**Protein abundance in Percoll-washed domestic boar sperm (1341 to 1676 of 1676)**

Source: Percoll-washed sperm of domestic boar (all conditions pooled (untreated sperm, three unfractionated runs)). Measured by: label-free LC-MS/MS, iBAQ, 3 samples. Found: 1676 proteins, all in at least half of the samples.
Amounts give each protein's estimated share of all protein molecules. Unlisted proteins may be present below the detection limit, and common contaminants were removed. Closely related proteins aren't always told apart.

Gene,Protein id,Protein name,Amount (ppm),Found in
F1RLQ7,F1RLQ7,,13,3/3
PFKFB2,A0A287BI64,6-phosphofructo-2-kinase,13,3/3
VPS29,A0A5G2QIE0,Vacuolar protein sorting-associated protein 29,13,3/3
PARS2,F1S781,Prolyl-tRNA synthetase,13,3/3
PAOX,A0A287ANC9,Uncharacterized protein,13,3/3
FANCM,F1SI11,Uncharacterized protein,13,3/3
TANGO2,A0A5G2QMW4,Uncharacterized protein,13,3/3
AP1B1,A0A287B5G9,AP complex subunit beta,13,3/3
LTA4H,F1SQR8,Leukotriene A(4) hydrolase,13,3/3
PMFBP1,A0A286ZIH8,Uncharacterized protein,13,3/3
IQCK,A0A287A723,IQ domain-containing protein K isoform 1,13,3/3
HYOU1,A0A286ZIH0,Uncharacterized protein,13,3/3
PRSS45P,A0A287AXU1,Peptidase S1 domain-containing protein,13,3/3
ALDH5A1,A0A287AR05,Succinate-semialdehyde dehydrogenase,13,3/3
UBQLN1,A0A287B231,Ubiquilin-1 isoform 2,13,2/3
KLC1,A0A287AUB6,Kinesin light chain,13,3/3
EZR,F1SB42,FERM domain-containing protein,13,3/3
TOLLIP,A0A287A3T1,CUE domain-containing protein,12,3/3
PDIA3,F6QA08,Protein disulfide-isomerase,12,3/3
DCTN5,A0A5G2R038,Uncharacterized protein,12,3/3
ACSL5,A0A286ZI56,AMP-binding domain-containing protein,12,3/3
ASPSCR1,A0A287BCG1,UBX domain-containing protein,12,3/3
NDUFAF7,A0A5G2QDK9,Protein arginine methyltransferase NDUFAF7,12,3/3
CAPN11,F1RQU6,Uncharacterized protein,12,3/3
RXYLT1,F1SKB9,"UDP-D-xylose:ribitol-5-phosphate beta1,4-xylosyltransferase isoform 1",12,3/3
EIF1AY,A0A287BRA4,Eukaryotic translation initiation factor 4C,12,3/3
INSL6,F1SK47,IlGF domain-containing protein,12,3/3
C14H8orf74,F1RJP0,Chromosome 14 C8orf74 homolog,12,3/3
ADPRS,F1SV59,Uncharacterized protein,12,3/3
COPS4,A7Y521,COP9 signalosome complex subunit 4,12,3/3
CHMP4B,F1S4Z2,Uncharacterized protein,12,2/3
PTGES2,F1RRY6,Microsomal prostaglandin E synthase 2,12,3/3
CEP76,I3LS52,Centrosomal protein of 76 kDa,12,3/3
LOC100156421,F1SG08,Phospholipid-transporting ATPase,11,3/3
MAOB,K7GKH7,Amine oxidase,11,3/3
ALPL,A0A480UBK2,Alkaline phosphatase,11,3/3
GLRX3,A0A480M761,Glutaredoxin-3,11,3/3
NUP188,A0A287BSG9,Uncharacterized protein,11,3/3
PPP6C,A0A5G2QHW7,Serine/threonine-protein phosphatase,11,3/3
KPNA4,A0A5G2R9L2,Importin subunit alpha,11,3/3
APRT,F1S6K5,Pribosyltran domain-containing protein,11,3/3
GRK3,A0A287A1U2,G protein-coupled receptor kinase,11,3/3
PDCD6IP,A0A287A5B4,BRO1 domain-containing protein,11,3/3
A0A287BKK8,A0A287BKK8,,11,2/3
ABHD16B,A0A286ZT91,AB hydrolase-1 domain-containing protein,11,3/3
ARIH2,A0A286ZZ94,RBR-type E3 ubiquitin transferase,11,3/3
ACSL3,A0A287A6M3,Long-chain-fatty-acid--CoA ligase 3,11,3/3
FAF1,A0A5G2QLQ0,UBX domain-containing protein,11,3/3
XPNPEP3,A0A287A9A6,Putative Xaa-Pro aminopeptidase 3 isoform 1,11,3/3
GSPT1,A0A287AMP7,Tr-type G domain-containing protein,11,3/3
SERPINI1,F1SH33,SERPIN domain-containing protein,11,2/3
BPHL,A0A5G2R9J7,AB hydrolase-1 domain-containing protein,11,3/3
CREG1,F1S268,Uncharacterized protein,11,3/3
CCDC74B,A0A287BR60,Uncharacterized protein,11,3/3
OPA1,A0A286ZLB3,"Dynamin-like 120 kDa protein, form S1",11,3/3
RPE,A0A286ZQY9,Ribulose-phosphate 3-epimerase,10,3/3
CADM1,A0A5G2QER2,Uncharacterized protein,10,3/3
IDI1,I3LDY2,Isopentenyl-diphosphate Delta-isomerase,10,3/3
PDCL2,F1RVI2,Phosducin domain-containing protein,10,3/3
DHODH,F1S3B0,"Dihydroorotate dehydrogenase (quinone), mitochondrial",10,3/3
CFAP54,A0A287A8T7,Cilia and flagella associated protein 54,10,3/3
LRRIQ3,F1S9P3,Uncharacterized protein,9.9,3/3
CFAP99,A0A286ZTY5,Uncharacterized protein,9.9,3/3
PCYT1A,A0A5G2QIR1,CTP_transf_like domain-containing protein,9.8,3/3
RAD23A,A0A287ARC6,UV excision repair protein RAD23,9.8,3/3
ACP1,F1S9H9,Low molecular weight cytosolic acid phosphatase,9.8,3/3
PEF1,A0A287AG15,Uncharacterized protein,9.7,2/3
TEX36,A0A287A011,Testis expressed 36,9.7,3/3
DNAH5,A0A286ZQY1,Uncharacterized protein,9.7,3/3
LOC100525452,F1RLC3,Zinc finger protein 474,9.6,3/3
GAS6,A0A5G2R419,Uncharacterized protein,9.6,3/3
ECI2,F1RWZ4,ACB domain-containing protein,9.6,3/3
PYCR3,A0A287A3W3,Pyrroline-5-carboxylate reductase,9.5,2/3
IPO4,F1SGN4,Importin N-terminal domain-containing protein,9.4,3/3
LEMD1,F1S356,LEM domain-containing protein,9.3,3/3
DCDC2C,A0A287BER4,Uncharacterized protein,9.3,3/3
SCO1,A0A287ACH8,Uncharacterized protein,9.2,3/3
CFAP74,I3LUQ5,Uncharacterized protein,9.2,3/3
TMEM191C,A0A287B8E2,Uncharacterized protein,9.2,3/3
PRDX4,F1SQ01,Peroxiredoxin-4,9.2,3/3
ATP2A2,A0A5S6HSJ6,Calcium-transporting ATPase,9.1,3/3
MMP2,A0A5G2R860,72 kDa gelatinase,9.1,3/3
CFAP46,F1SCV6,Uncharacterized protein,9.1,3/3
SPATA17,A0A287B2X4,Spermatogenesis-associated protein 17 isoform X2,9.1,3/3
HHAT,F1S2U1,Uncharacterized protein,9,2/3
CAPZA1,A0A5K1UD05,F-actin-capping protein subunit alpha,9,3/3
OS9,A0A5G2QZQ4,PRKCSH domain-containing protein,9,3/3
NUP98,A0A287A6N7,Nuclear pore complex protein Nup96,9,3/3
CCHCR1,F1RTI5,Alpha-helical coiled-coil rod protein,8.9,3/3
SURF1,A0A287B4H7,SURF1-like protein,8.8,3/3
GLYCTK,F1SIX9,Glycerate kinase,8.8,3/3
LOC100625134,I3LGF0,Phospholipid-transporting ATPase,8.7,3/3
TXNRD3,I3L752,Thioredoxin-disulfide reductase,8.7,3/3
LOC100524713,F1SKZ4,Cell cycle control protein,8.7,3/3
EYA2,A0A5G2QQG3,Eyes absent homolog,8.7,3/3
TMCO5A,F1SS14,Transmembrane and coiled-coil domains 5A,8.6,3/3
ABCB7,A0A5G2QUZ8,Uncharacterized protein,8.5,3/3
PNPLA7,A0A287B3Z0,Uncharacterized protein,8.5,3/3
TMEM177,F1RXW5,Transmembrane protein 177,8.3,3/3
GLIPR2,A0A5G2QIT8,SCP domain-containing protein,8.3,2/3
HVCN1,A0A287AJW9,Hydrogen voltage-gated channel 1,8.3,3/3
TPP1,A0A287AM42,Tripeptidyl aminopeptidase,8.3,2/3
ACTL10,A0A5G2Q8Y6,Uncharacterized protein,8.2,3/3
SMPD4,A0A287BJF7,Uncharacterized protein,8.2,3/3
OXSR1,A0A5G2Q8F9,Non-specific serine/threonine protein kinase,8.1,3/3
COL18A1,A0A5G2R4W0,LAM_G_DOMAIN domain-containing protein,8,3/3
FXN,A0A5G2R3Z0,Frataxin intermediate form,8,2/3
CAPN5,F1SUK6,Calpain catalytic domain-containing protein,8,3/3
TMPRSS12,A0A286ZY84,Peptidase S1 domain-containing protein,8,3/3
RAD50,A0A480F0X7,DNA repair protein RAD50,8,2/3
GMPR2,A0A287B1Y7,GMP reductase,8,3/3
CDK2,A0A286ZS27,Uncharacterized protein,7.9,3/3
DPP6,A0A5G2R7I6,Uncharacterized protein,7.9,3/3
PPP4R1,A0A287AB21,Serine/threonine-protein phosphatase 4 regulatory subunit 1 isoform a,7.8,3/3
SMPD2,F1RSY4,Sphingomyelin phosphodiesterase 2,7.8,3/3
A0A287AQ53,A0A287AQ53,ATP binding cassette subfamily A member 15,7.8,3/3
NLN,F1SRN6,"Neurolysin, mitochondrial",7.8,3/3
A0A287A8R2,A0A287A8R2,,7.8,3/3
WDR38,F1SKR5,WD_REPEATS_REGION domain-containing protein,7.7,3/3
ACTR1B,A0A5G2QNY6,Uncharacterized protein,7.7,3/3
ALDH1A1,I3LRS5,Retinal dehydrogenase 1,7.7,3/3
NDC1,A0A5G2QLN5,Nucleoporin NDC1,7.6,3/3
CLSTN1,A0A286ZMI3,Uncharacterized protein,7.5,3/3
COQ6,A0A5G2QCC0,"Ubiquinone biosynthesis monooxygenase COQ6, mitochondrial",7.4,3/3
CRELD2,A0A5G2QXQ0,Protein disulfide-isomerase,7.4,3/3
DBT,A0A286ZZ34,Dihydrolipoamide acetyltransferase component of pyruvate dehydrogenase complex,7.4,3/3
GCDH,A0A287BLJ2,Glutaryl-CoA dehydrogenase isoform a,7.3,3/3
AGPAT3,B8XTR1,1-acyl-sn-glycerol-3-phosphate acyltransferase gamma isoform X1,7.2,3/3
TMEM209,A0A287AF28,Transmembrane protein 209,7.2,2/3
WNK1,A0A287AEZ4,Non-specific serine/threonine protein kinase,7.2,3/3
BBS4,I3LD12,RBR-type E3 ubiquitin transferase,7.1,3/3
FAAH,A0A5G2QXW1,Fatty acid amide hydrolase,7.1,3/3
TNFAIP2,A0A5G2RNN3,Uncharacterized protein,7,3/3
DGKA,P20192,Diacylglycerol kinase alpha,7,3/3
ZMPSTE24,I3LR30,CAAX prenyl protease,6.9,3/3
CAPG,A0A287BAC5,Uncharacterized protein,6.9,3/3
PAM16,A0A5G2RBH6,Uncharacterized protein,6.8,3/3
CTSB,A1E295,Cathepsin B,6.8,2/3
ME2,A0A5G2R7A1,Malic enzyme,6.8,3/3
C8H4orf17,A0A287BKN7,Chromosome 8 C4orf17 homolog,6.8,3/3
LRRC72,F1SEI9,Uncharacterized protein,6.8,3/3
IPO5,A0A5G2RIC0,Importin N-terminal domain-containing protein,6.7,3/3
TXNRD2,A0A5G2QT48,Uncharacterized protein,6.7,3/3
WDR60,A0A287BKJ4,WD repeat-containing protein 60 isoform X1,6.6,3/3
ADAM20,A0A286ZYY7,Uncharacterized protein,6.6,3/3
FLAD1,A0A286ZN22,FAD synthase,6.6,3/3
WDR93,F1SK06,Uncharacterized protein,6.6,3/3
AFG1L,I3LAD2,Uncharacterized protein,6.6,3/3
FSD1L,F1SP52,Uncharacterized protein,6.6,3/3
ME3,F1STS4,Malic enzyme,6.5,3/3
POLDIP2,I3LMX3,Polymerase delta-interacting protein 2 isoform 1,6.5,3/3
PTPMT1,F1SIF5,Uncharacterized protein,6.5,3/3
MME,A0A287BPD6,Atriopeptidase,6.5,2/3
BPI,A0A287BLV6,Bactericidal permeability-increasing protein,6.4,2/3
PRSS48,F1RS93,Serine protease 48,6.4,3/3
LOC100523736,A0A287BFN1,Uncharacterized protein,6.4,3/3
DNASE1L1,Q2QDF0,Deoxyribonuclease-1-like 1,6.3,3/3
EPHX3,I3LC51,Epoxide hydrolase 3,6.3,3/3
ETF1,F2Z505,Eukaryotic peptide chain release factor subunit 1,6.2,3/3
PDK3,F1SPY2,Protein-serine/threonine kinase,6.2,3/3
STK39,I3LIX4,Non-specific serine/threonine protein kinase,6.1,3/3
CSE1L,I3LPP4,Chromosome segregation 1-like protein,6.1,3/3
LOC110257285,A0A286ZQW9,Palmitoyltransferase,6.1,3/3
METAP1D,F1S085,Methionine aminopeptidase,6.1,2/3
FAXC,A0A287B6T3,"Ubiquinone biosynthesis O-methyltransferase, mitochondrial",6.1,3/3
ITPRIPL1,M3VH37,"Inositol 1,4,5-trisphosphate receptor interacting protein-like 1 tv2",6,3/3
CCDC88B,A0A286ZL57,Uncharacterized protein,6,2/3
PPCDC,A0A287BCN6,Phosphopantothenoylcysteine decarboxylase,6,3/3
CHID1,A0A5G2RG76,Glyco_18 domain-containing protein,6,3/3
TTC38,F1SM81,Tetratricopeptide repeat protein 38,5.9,3/3
PDILT,A0A287B766,Thioredoxin domain-containing protein,5.9,3/3
HERC4,A0A5G2QCE1,Uncharacterized protein,5.8,3/3
PPP4C,M3VK32,Serine/threonine-protein phosphatase,5.7,3/3
ARPC3,A0A287ALZ4,Actin-related protein 2/3 complex subunit 3,5.7,3/3
PSMG2,A0A286ZXX4,Proteasome assembly chaperone 2,5.7,2/3
SUOX,A0A287BS08,Sulfite oxidase,5.7,3/3
AK3,A0A5G2QPK4,"GTP:AMP phosphotransferase AK3, mitochondrial",5.6,3/3
EEF2,I3LII3,Tr-type G domain-containing protein,5.6,3/3
NADK2,A0A5G2QTF2,"NAD kinase 2, mitochondrial",5.6,3/3
C10H10orf67,I3LDN0,"Uncharacterized protein C10orf67, mitochondrial isoform X1",5.5,3/3
TMEM126A,I3LJK4,Transmembrane protein 126A isoform 1,5.5,2/3
A0A287B5C1,A0A287B5C1,,5.5,2/3
DHDH,Q9TV69,"Trans-1,2-dihydrobenzene-1,2-diol dehydrogenase",5.3,2/3
NDUFAF6,F1RY58,Uncharacterized protein,5.3,2/3
SCAMP1,A0A5G2RK60,Secretory carrier-associated membrane protein,5.2,3/3
CDC42,Q007T2,Cell division control protein 42 homolog,5.2,2/3
CLEC16A,K7GRM8,FPL domain-containing protein,5.2,3/3
HSPA4,A0A287B6J6,Heat shock 70 kDa protein 4,5.1,3/3
AMDHD2,A0A286ZIL5,N-acetylglucosamine-6-phosphate deacetylase,5.1,2/3
KIAA1257,I3L601,Cilia and flagella associated protein 92 (putative),5.1,3/3
MMAA,F1RS52,"Methylmalonic aciduria type A protein, mitochondrial isoform X1",5.1,3/3
PCCB,P79384,"Propionyl-CoA carboxylase beta chain, mitochondrial",5.1,3/3
GLB1L2,A0A5G2R907,Beta-galactosidase,5,3/3
C2orf69,F1SI73,Chromosome 2 open reading frame 69,5,3/3
A0A287ACG3,A0A287ACG3,Fumarylacetoacetase-like C-terminal domain-containing protein,5,2/3
ATP6V0D1,A0A5G2QDQ1,V-type proton ATPase subunit,4.9,3/3
RAB35,A0A287BFE6,Uncharacterized protein,4.9,3/3
ADAM7,A0A287BL44,Uncharacterized protein,4.9,3/3
HDAC11,A0A5G2RMC5,Hist_deacetyl domain-containing protein,4.9,3/3
PHF7,F1SIW4,PHD finger protein 7 isoform X1,4.9,2/3
RDH14,F1SCT9,Retinol dehydrogenase 14,4.9,3/3
IRGC,F1RMV3,IRG-type G domain-containing protein,4.9,3/3
CAST,A0A288CFT7,Calpain inhibitor,4.8,3/3
PEPD,I3LR43,AMP_N domain-containing protein,4.8,2/3
ADCY3,A0A287BPU6,Uncharacterized protein,4.8,3/3
VPS25,A0A287AAM6,ESCRT-II complex subunit VPS25,4.8,3/3
BPNT1,A0A287A722,Uncharacterized protein,4.8,2/3
PPME1,A0A5G2R744,Protein phosphatase methylesterase 1,4.8,3/3
ANXA1,P19619,Annexin A1,4.7,3/3
GBA,F1RGS2,Glucosylceramidase,4.7,3/3
CCDC180,F1ST51,Uncharacterized protein,4.7,3/3
ACAD10,A0A287AFL8,Uncharacterized protein,4.7,3/3
NUBPL,A0A287B0C7,Uncharacterized protein,4.7,3/3
CDRT1,A0A287A3J2,WD_REPEATS_REGION domain-containing protein,4.7,3/3
TBC1D1,A0A5G2RN68,Uncharacterized protein,4.6,3/3
VTA1,F1S6Z8,Uncharacterized protein,4.6,3/3
ALDH1A2,I3LSK6,Aldedh domain-containing protein,4.6,3/3
CFAP221,A0A480DI89,Cilia-and flagella-associated protein 221 isoform X2,4.6,3/3
KIF21B,A0A287AWZ9,Uncharacterized protein,4.6,3/3
SGTA,F1S8G6,Uncharacterized protein,4.5,2/3
DPP3,A0A5G2RH47,Dipeptidyl peptidase 3,4.4,3/3
LOC102164346,A0A287B6G0,Uncharacterized protein,4.4,3/3
MMUT,A0A287BA08,Methylmalonyl-CoA isomerase,4.4,3/3
SNRPD3,A0A5G2QV25,Small nuclear ribonucleoprotein Sm D3,4.4,3/3
HUWE1,A0A287AA97,HECT-type E3 ubiquitin transferase,4.4,3/3
TENT5C,A0A287AN43,Uncharacterized protein,4.4,3/3
TMED10,A0A286ZV95,Transmembrane emp24 domain-containing protein 10,4.3,3/3
GGT1,P20735,Glutathione hydrolase 1 proenzyme,4.3,2/3
SLC37A4,A0A287BS88,MFS domain-containing protein,4.3,3/3
GLS,A0A287BFF4,Glutaminase,4.3,3/3
STIP1,A0A287A0Q8,Uncharacterized protein,4.3,3/3
LRRCC1,F1RXB7,Uncharacterized protein,4.3,2/3
RHOT1,A0A5G2R4R0,Uncharacterized protein,4.3,3/3
AGPAT5,A0A5G2RAZ5,PlsC domain-containing protein,4.2,3/3
YWHAQ,A0A5G2QM17,14-3-3 protein theta,4.2,3/3
KIAA1217,A0A287AUR1,AIP3 domain-containing protein,4.2,3/3
SLC25A42,A0A286ZS88,Uncharacterized protein,4.1,3/3
LOC100624836,F1RXT1,Family with sequence similarity 47 member E,4,3/3
STRADA,A0A287BQ59,Protein kinase domain-containing protein,4,2/3
AP1M1,A0A5G2R7B4,AP-1 complex subunit mu-1,4,2/3
EFCAB13,A0A5G2QXS9,EF-hand calcium binding domain 13,3.9,3/3
PDIA6,A0A5G2RA90,Uncharacterized protein,3.9,3/3
UBAC1,A0A286ZMV3,Uncharacterized protein,3.8,3/3
PNPLA8,F1SAE6,PNPLA domain-containing protein,3.8,3/3
CES5A,A0A287BGB8,Carboxylic ester hydrolase,3.8,3/3
DDB1,F1RIE2,DNA damage-binding protein 1,3.8,3/3
PPP5C,F1RM25,Serine/threonine-protein phosphatase,3.7,3/3
ENO3,Q1KYT0,Beta-enolase,3.6,2/3
UQCC1,A0A5G2QI23,Uncharacterized protein,3.6,3/3
TERB1,A0A5G2R3T5,NEDD8-activating enzyme E1 regulatory subunit,3.6,3/3
PYGB,A0A287AL55,"Alpha-1,4 glucan phosphorylase",3.5,3/3
CCDC83,F1STT0,Uncharacterized protein,3.5,3/3
ASL,A0A5G2Q918,Uncharacterized protein,3.5,2/3
C3,A0A5G2QME3,C3-beta-c,3.5,3/3
RNPEP,A0A287AM26,Aminopeptidase B isoform a,3.5,3/3
PLEKHA7,A0A287BSV6,PH domain-containing protein,3.4,2/3
PDK1,A0A5G2R0Y7,Protein-serine/threonine kinase,3.3,3/3
ADCK5,F1RSN7,ABC1 domain-containing protein,3.3,3/3
FN3KRP,F1RZZ3,Protein-ribulosamine 3-kinase,3.3,2/3
MROH7,F1S770,Uncharacterized protein,3.3,3/3
PSMD5,A0A5G2RF17,26S proteasome non-ATPase regulatory subunit 5,3.2,3/3
UBR4,F1SUQ5,UBR-type domain-containing protein,3.2,3/3
DPY19L1,A0A5G2Q8H7,Uncharacterized protein,3.1,2/3
LHPP,A0A480STU2,Phospholysine phosphohistidine inorganic pyrophosphate phosphatase,3.1,2/3
CSNKA2IP,F1SK69,Uncharacterized protein,3.1,3/3
NNT,F1SMG3,Proton-translocating NAD(P)(+) transhydrogenase,3,3/3
MYG1,F1SFR1,Uncharacterized protein,3,3/3
NLRP13,I3LKN8,Uncharacterized protein,3,3/3
SERAC1,A0A286ZW78,Protein SERAC1 isoform X1,3,3/3
KRT8,A0A287ARG4,"Keratin, type II cytoskeletal 8 isoform 2",2.9,3/3
PHKG2,F1RG75,Phosphorylase kinase,2.9,3/3
GLB1,I3LGI9,Beta-galactosidase,2.9,3/3
CHIT1,F1S7U2,Chitinase,2.9,2/3
KLHL41,A0A287B2N5,Bardet-Biedl syndrome 5 protein homolog,2.9,2/3
PDPR,A0A287AAG7,Uncharacterized protein,2.9,3/3
SLC25A41,A0A286ZTP6,Uncharacterized protein,2.9,2/3
PSME4,A0A286ZY82,BLM10_mid domain-containing protein,2.9,3/3
ANKAR,F1RXU8,ANK_REP_REGION domain-containing protein,2.8,3/3
GLA,A0A287B636,Alpha-galactosidase,2.8,2/3
ALDH18A1,F1SC47,Delta-1-pyrroline-5-carboxylate synthase,2.8,2/3
GCLC,F1RZV7,Gamma-ECS,2.8,3/3
SERPINB1,F2Z5B1,Leukocyte elastase inhibitor,2.7,3/3
VPS4A,A0A5G2RG39,Vesicle-fusing ATPase,2.6,2/3
TRIM36,F1RLE9,E3 ubiquitin-protein ligase TRIM36 isoform X2,2.6,2/3
CLGN,I3LQ01,Uncharacterized protein,2.6,3/3
CNTRL,A0A287BET7,Uncharacterized protein,2.5,3/3
PURA,A0A5G2RGK0,Purine rich element binding protein A,2.5,2/3
AMY2,F1S574,Alpha-amylase,2.5,2/3
MRM1,A0A5G2RGS9,Uncharacterized protein,2.4,3/3
MAD1L1,A0A287BNC2,Uncharacterized protein,2.4,2/3
TCHP,F1RIT5,Trichoplein keratin filament-binding protein,2.4,3/3
C2CD6,A0A5G2QB97,Uncharacterized protein,2.4,3/3
CYRIB,F1RRT3,DUF1394 domain-containing protein,2.4,3/3
HSP70.2,A0A287BQU9,Heat shock protein 70.2,2.3,3/3
PPOX,A0A286ZQ05,Protoporphyrinogen oxidase,2.2,3/3
CNBD2,A0A287AT30,Cyclic nucleotide-binding domain-containing protein,2.2,3/3
ATP1A4,A0A287BCY9,Sodium/potassium-transporting ATPase subunit alpha,2.1,3/3
ZBBX,A0A287BMW3,B box-type domain-containing protein,2.1,3/3
ACTR10,A0A5G2QC08,Uncharacterized protein,2.1,3/3
ARMC6,A0A287BSI6,Uncharacterized protein,2,2/3
SMPD1,F1RMN6,Sphingomyelin phosphodiesterase,2,3/3
NPLOC4,A0A286ZWG1,MPN domain-containing protein,1.9,3/3
GSN,A0A286ZIC1,Actin-depolymerizing factor,1.9,2/3
TRAPPC11,A0A287BQB5,Foie-gras_1 domain-containing protein,1.9,2/3
SMC1B,A0A5G2RBT3,SMC hinge domain-containing protein,1.9,3/3
MICU1,F1SU87,Uncharacterized protein,1.8,3/3
AFF4,F1RI16,Uncharacterized protein,1.8,3/3
CUL2,F1RUR7,CULLIN_2 domain-containing protein,1.8,3/3
AKAP12,A0A287A3A3,Uncharacterized protein,1.8,3/3
CP,A0A5G2QW05,Uncharacterized protein,1.7,3/3
PYGL,A0A5G2RC42,"Alpha-1,4 glucan phosphorylase",1.7,3/3
GARS1,F1SII4,Diadenosine tetraphosphate synthetase,1.7,2/3
ANO5,A0A287AB83,Anoctamin,1.6,3/3
MROH2A,F1SM26,Uncharacterized protein,1.6,3/3
FAM186A,I3LI47,Uncharacterized protein,1.6,3/3
PI4K2A,F1S8X7,1-phosphatidylinositol 4-kinase,1.6,3/3
ABCE1,F1RS49,Uncharacterized protein,1.6,2/3
SORT1,F1S5Z7,VPS10 domain-containing protein,1.6,3/3
AXDND1,A0A287APG7,Uncharacterized protein,1.5,3/3
EIF3E,F1S1G0,Eukaryotic translation initiation factor 3 subunit E,1.5,2/3
RNF123,F1SPR6,RING-type domain-containing protein,1.4,3/3
SLC25A25,A0A5G2QH27,Uncharacterized protein,1.4,2/3
DLEC1,F1RRB8,Uncharacterized protein,1.3,3/3
LRRC1,F1RZV9,Uncharacterized protein,1.2,3/3
WWP2,A0A287BBF7,E3 ubiquitin-protein ligase,1.1,2/3
KIF5A,A0A287BQM1,Kinesin-like protein,1.1,2/3
DNAH11,F1SC07,Dynein axonemal heavy chain 11,1,2/3
ATP6V0A2,F1RFL9,V-type proton ATPase subunit a,1,3/3
PCYT2,A0A287AL59,Ethanolamine-phosphate cytidylyltransferase isoform 1,0.98,3/3
HSPH1,A0A5G2R155,Uncharacterized protein,0.96,2/3
NSUN7,A0A480DIN4,Putative methyltransferase NSUN7,0.93,3/3
C3H16orf96,A0A5G2REP6,Uncharacterized protein,0.85,2/3
PASK,A0A5G2QQS8,Uncharacterized protein,0.82,2/3
ACTN4,A0A287BQV2,Uncharacterized protein,0.78,3/3
LMNB1,F1RKM0,Lamin-B1 isoform 1,0.77,2/3
MYO9A,A0A287A896,Uncharacterized protein,0.67,3/3